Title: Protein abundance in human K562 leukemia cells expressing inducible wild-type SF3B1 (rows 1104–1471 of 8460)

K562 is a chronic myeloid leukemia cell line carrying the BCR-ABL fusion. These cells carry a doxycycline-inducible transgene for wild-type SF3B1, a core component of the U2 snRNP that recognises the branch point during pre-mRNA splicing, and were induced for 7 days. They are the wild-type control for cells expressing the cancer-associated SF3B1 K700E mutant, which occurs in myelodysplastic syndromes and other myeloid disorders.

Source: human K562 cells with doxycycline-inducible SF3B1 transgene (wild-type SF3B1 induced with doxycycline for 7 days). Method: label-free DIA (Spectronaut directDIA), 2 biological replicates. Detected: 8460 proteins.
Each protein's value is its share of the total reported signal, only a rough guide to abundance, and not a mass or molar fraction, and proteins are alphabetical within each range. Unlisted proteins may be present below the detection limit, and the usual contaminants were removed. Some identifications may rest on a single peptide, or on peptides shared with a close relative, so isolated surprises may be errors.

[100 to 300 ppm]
* ABCF2
* ACSL3
* ADSL
* AGPAT1
* AIFM1
* AIP
* AK3
* AKR7A2
* ALYREF
* AMPD2
* ANAPC1
* ANK1
* AP1G1
* AP2S1
* APOO
* AQR
* ARFGEF1
* ARHGAP10
* ARPC1B
* ARPC5L
* ARPP19
* ASCL4
* ATP5MK
* ATP6V0D1
* ATP6V1B2
* ATXN10
* ATXN2L
* BCAP31
* BCCIP
* BPNT1
* C11orf98
* CAND2
* CASP3
* CAST
* CBFB
* CCDC88C
* CCNB1
* CCS
* CDC5L
* CDK11B
* CEBPZ
* CHORDC1
* CISD2
* CNOT2
* COIL
* COPE
* COPG1
* CPSF2
* CPSF3
* CSDE1
* CSNK2B
* CTPS1
* CTPS2
* CTSD
* CWC15
* CYB5R3
* CYFIP1
* CYRIA
* DARS2
* DBNL
* DCTN1
* DDI2
* DDX24
* DDX27
* DDX42
* DDX46
* DDX50
* DDX56
* DENR
* DHCR7
* DHFR
* DKC1
* DLST
* DNAAF5
* DNAJA1
* DNAJA3
* DNAJB1
* DNAJC2
* DNAJC7
* DNPEP
* DPH6
* DPM1
* DPY30
* DSTN
* DUS4L
* ECPAS
* EDC4
* EHD1
* EIF1AX
* EIF2B1
* EIF3L
* EIF4E
* ELOC
* EMD
* EMG1
* ENY2
* EPB41
* EPHX1
* EPS15
* ESYT2
* EXOSC1
* EXOSC4
* EXOSC8
* EXOSC9
* FAF1
* FAF2
* FKBP1A
* FKBP5
* FUBP3
* FXR1
* FXR2
* G3BP2
* GEMIN5
* GET4
* GFUS
* GLRX5
* GNB1L
* GNL1
* GNL3
* GOLGA2
* GOLGA3
* GORASP2
* GPKOW
* GPS1
* GRHPR
* GRWD1
* GSPT2
* GSS
* GSTK1
* GTF2I
* H1-10
* H3-3A
* H3C15
* HACD3
* HARS1
* HDGFL2
* HEBP2
* HGH1
* HK2
* HM13
* HPCAL1
* HPRT1
* HSD17B12
* HSPA4L
* HUWE1
* IDH1
* IDH3A
* IER3IP1
* IFI35
* IGF2BP2
* IMP3
* IPO4
* IPO9
* ISYNA1
* ITGB5
* KPNA4
* LAMP2
* LAMTOR1
* LAP3
* LDAH
* LETM1
* LIN7C
* LMAN1
* LMAN2
* LNPK
* LRRCC1
* LSM2
* LTA4H
* LTBP1
* LUC7L
* LUC7L3
* LYPLAL1
* MAGEB1
* MAGED2
* MAP1A
* MAP1LC3B2/MAP1LC3B
* MAP2K2
* MAPRE3
* MBNL1
* MDN1
* MGST3
* MKI67
* MRGPRG
* MRI1
* MRPL19
* MRPL46
* MRPS23
* MSH2
* MSH6
* MTHFD2
* MTX1
* MYBBP1A
* MYH14
* MYLK
* NAPA
* NAPRT
* NBAS
* NDC80
* NDUFA13
* NDUFB1
* NDUFV1
* NHP2
* NIPSNAP2
* NOC2L
* NPLOC4
* NQO2
* NSA2
* NUDCD1
* NUDT4
* NUMA1
* NUP153
* NUP155
* NUP160
* NUP210
* NUP214
* NUP85
* NUP88
* OCIAD1
* OGDH
* OPA3
* OSBP
* PAAF1
* PAFAH1B1
* PAIP1
* PAXX
* PCK2
* PCM1
* PCNP
* PDCD10
* PDHB
* PDLIM4
* PDLIM7
* PDS5B
* PDXK
* PFDN1
* PFDN5
* PGM3
* PHC2
* PHF5A
* PICALM
* PKN1
* PLOD1
* PMPCA
* POLR2B
* POTEF
* PPIF
* PPIG
* PPIH
* PPIL1
* PPIL2
* PPP1CB
* PPP1R7
* PREP
* PRPF3
* PRPF31
* PRPF4
* PRRC2C
* PSMD3
* PSMD4
* PSMD8
* PSMF1
* PSMG2
* PWP2
* QKI
* RAB10
* RAB18
* RAB27A
* RAB2A
* RAB3GAP2
* RAB6A
* RABL6
* RASA3
* RBM10
* RBM25
* RBX1
* RCL1
* RHOA
* RHOG
* RIC8A
* RNASEH2A
* RNF126
* RNF213
* RPA3
* RPF2
* RPL39/RPL39P5
* RPRD1B
* RPS27
* RRP9
* SACM1L
* SAFB
* SAR1A
* SCAF4
* SDF2L1
* SEC23B
* SEC61A1
* SEC61G
* SEPHS1
* SF3A2
* SH3BGRL3
* SLC25A4
* SLC25A6
* SLC29A1
* SLC2A3
* SLC7A5
* SMARCA4
* SMARCA5
* SMC1A
* SMCHD1
* SMG9
* SMU1
* SNRPB2
* SNW1
* SNX1
* SPC24
* SRP54
* SRSF10
* SRSF5
* STING1
* STRAP
* STT3B
* STX7
* SUCLA2
* SUMO1
* TARDBP
* TBCB
* TFG
* TGM2
* TIMM13
* TIMM50
* TIPRL
* TMEM177
* TMOD3
* TMUB1
* TMX1
* TOMM34
* TPP1
* TPP2
* TRA2A
* TRIM24
* TRIM25
* TSG101
* TTN
* TYMS
* UBAP2L
* UBE2D2
* UBFD1
* UBL4A
* UBXN1
* UCHL3
* UGGT1
* UGP2
* UROD
* USP11
* UTP11
* UTP18
* VPS29
* VPS4A
* WBP11
* WDR18
* WDR36
* WDR5
* WDR74
* XPOT
* XRCC1
* XRN2
* ZC3H15
* ZNF207
* ZNRD2